**Mus musculus Spesp1 – Sperm equatorial segment protein 1**

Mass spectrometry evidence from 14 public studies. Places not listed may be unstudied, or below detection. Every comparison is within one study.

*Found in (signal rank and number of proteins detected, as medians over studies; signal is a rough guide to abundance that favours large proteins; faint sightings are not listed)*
- sperm	rank 130 of 4200 (3 studies, 100 to 170)
- round spermatids	rank 840 of 6100 (2 studies, 520 to 1100)
- testis	rank 920 of 4400 (7 studies, 81 to 1700)

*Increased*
- round spermatids vs late diplotene spermatocytes — sorted male germ cells from mouse testis — 26-fold (n=3)
- early pachytene vs zygotene spermatocytes — sorted male germ cells from mouse testis — 1.8-fold (n=3)

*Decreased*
- Tmem232 knockout vs wild type — sperm from the cauda epididymis of 8-week-old male mice — 2.5-fold (n=3)
- human aromatase overexpression (AROM+) vs wild type — testis of 11-month-old male mice — 2.6-fold (n=3)
- Mov10l1 conditional knockout vs littermate control — testes of adult mice — 9.6-fold (n=5)
- NHWD870 (4 mg/kg, 3 weeks) vs untreated — testis of six-week-old male C57 mice — 1.4-fold (n=3)